GLYMA_12G039900, Nascent polypeptide-associated complex subunit beta, Glycine max

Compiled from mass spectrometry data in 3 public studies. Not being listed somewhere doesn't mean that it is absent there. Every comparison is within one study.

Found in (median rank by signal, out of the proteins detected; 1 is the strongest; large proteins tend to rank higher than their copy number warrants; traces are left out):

root [no. 190 of 5500 (1 study)]
radicle [no. 380 of 3100 (1 study)]
leaf [no. 960 of 1800 (1 study)]